**Ugt2b35 UDP-glucuronosyltransferase, Rattus norvegicus**

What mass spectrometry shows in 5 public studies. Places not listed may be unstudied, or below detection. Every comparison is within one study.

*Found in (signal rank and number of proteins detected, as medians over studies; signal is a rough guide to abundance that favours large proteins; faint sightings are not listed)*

* liver — #660 of 3600 (4 studies, 330 to 990)

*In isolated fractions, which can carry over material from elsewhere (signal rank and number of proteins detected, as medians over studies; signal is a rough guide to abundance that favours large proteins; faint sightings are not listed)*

* liver, microsomes — #320 of 5400 (1 study)

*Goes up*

* liver of adult male Sprague-Dawley rats fed a standard diet | low-dose disulfiram vs control diet | 1.5x (n=8)